# Polar metabolites in vehicle-treated 16D human prostate cancer xenografts in NSG mice (HILIC positive mode)

Cells of the human prostate cancer line 16D were grown as subcutaneous tumours with Matrigel in immunodeficient NSG mice. The mice were given vehicle alone by oral gavage for 10 days. Tumour pieces were then extracted in cold methanol, and the polar metabolites were measured by hydrophilic-interaction liquid chromatography and mass spectrometry in positive ion mode.

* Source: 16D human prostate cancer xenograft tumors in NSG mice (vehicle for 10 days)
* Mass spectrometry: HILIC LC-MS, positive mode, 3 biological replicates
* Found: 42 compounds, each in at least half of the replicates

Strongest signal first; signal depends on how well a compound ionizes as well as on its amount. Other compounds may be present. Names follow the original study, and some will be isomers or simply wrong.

| compound | seen in |
| --- | --- |
| Creatine | 3/3 |
| Phosphocholine | 3/3 |
| Carnitine | 3/3 |
| CAR 2:0 | 3/3 |
| Glycerophosphocholine | 3/3 |
| Proline | 3/3 |
| Nicotinamide | 3/3 |
| Choline | 3/3 |
| Betaine | 3/3 |
| Threonine | 3/3 |
| Arginine | 3/3 |
| Leucine or Isoleucine | 3/3 |
| Lysine | 3/3 |
| Alanine | 3/3 |
| Phenylalanine | 3/3 |
| Valine | 3/3 |
| Citrulline | 3/3 |
| Methionine | 3/3 |
| Cystathionine | 3/3 |
| gamma-Butyrobetaine | 3/3 |
| Ornithine | 3/3 |
| Serine | 3/3 |
| Creatinine | 3/3 |
| N6,N6,N6-Trimethyllysine | 3/3 |
| CAR 3:0 | 3/3 |
| Asparagine | 3/3 |
| S-Adenosylmethionine | 3/3 |
| Glycine | 3/3 |
| CDP-choline | 3/3 |
| NAD+ | 3/3 |
| 2-Aminobutyric acid | 3/3 |
| 5'-Methylthioadenosine | 3/3 |
| AIR | 3/3 |
| Cysteine-glutathione disulfide | 3/3 |
| Methionine sulfoxide | 3/3 |
| 3-Hydroxy-trimethyllysine | 3/3 |
| Kynurenine | 3/3 |
| NADP+ | 3/3 |
| gamma-Glutamylcysteine | 3/3 |
| Kynurenic acid | 3/3 |
| Riboflavin | 3/3 |
| Ophthalmic acid | 2/3 |

Creatine, phosphocholine, carnitine and acetylcarnitine lead the list, and choline-pathway compounds (glycerophosphocholine, choline, betaine) also rank high, in keeping with the active choline metabolism of prostate cancer. The tumours contain mouse stroma and blood as well as human cancer cells, and these metabolites cannot be assigned to either species.